**Effect of hematopoietic Ptbp1 deletion on the proteome of mouse preMegE progenitors**

Pre-megakaryocyte/erythroid progenitors were sorted from the bone marrow of mice lacking the RNA-binding protein PTBP1 in the hematopoietic system and from wild-type controls. PTBP1 regulates alternative splicing, and its loss in blood cells impairs stem cell self-renewal, erythroid differentiation and ribosome production. Whole-cell lysates were compared by label-free mass spectrometry.

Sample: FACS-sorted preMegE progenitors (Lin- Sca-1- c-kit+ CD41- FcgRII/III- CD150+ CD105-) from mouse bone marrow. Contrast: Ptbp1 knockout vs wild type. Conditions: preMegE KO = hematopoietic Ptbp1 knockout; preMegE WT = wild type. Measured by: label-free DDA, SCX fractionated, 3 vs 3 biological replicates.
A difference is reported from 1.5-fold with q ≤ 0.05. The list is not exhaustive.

Of 4015 proteins compared, 2 were higher and 9 lower in “preMegE KO” than in “preMegE WT”.

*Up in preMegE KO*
symbol	factor	replicates_agreeing	q
Scin	2.9×	3/3	0.003
Ptbp3	1.7×	3/3	0.006

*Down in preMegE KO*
gene	factor	replicates_agreeing	q
Ptbp1	18×	3/3	0.0004
Mlkl	6.5×	3/3	0.007
Flnb	5.6×	3/3	0.007
Abhd14b	4.6×	3/3	0.01
Siglec1	2.7×	3/3	0.01
Ftl1	2.3×	3/3	0.02
Pgm2	2.2×	3/3	0.003
Fth1	1.8×	3/3	0.02
Flna	1.5×	3/3	0.007

Ptbp1 drops sharply while its paralog Ptbp3 rises modestly, consistent with compensation between PTB family members. Filamins A and B and both ferritin chains are lower in knockout cells. At the later preCFU-E stage the filamins and ferritin light chain are also lower. Sialoadhesin (Siglec1) is a macrophage marker, so its decrease may reflect fewer macrophage-attached cells in the sorted population rather than a change within the progenitors.